## beag Beag, Drosophila melanogaster

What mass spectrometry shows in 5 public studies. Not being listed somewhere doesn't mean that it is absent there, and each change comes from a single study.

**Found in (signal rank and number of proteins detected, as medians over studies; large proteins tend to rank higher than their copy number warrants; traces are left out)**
S2R+ cells: rank 2900 of 4200 (1 study)
prepupa: rank 3900 of 6900 (1 study)
testis: rank 3900 of 5700 (1 study)

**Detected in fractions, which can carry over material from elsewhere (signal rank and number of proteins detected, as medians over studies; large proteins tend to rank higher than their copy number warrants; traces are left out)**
embryo, nucleus: rank 920 of 3600 (1 study)

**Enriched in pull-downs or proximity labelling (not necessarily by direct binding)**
dSTING-MiniTurbo pull-down vs EGFP control [streptavidin pull-downs of biotinylated proteins from Drosophila S2 cells]: 2.3x (n=6)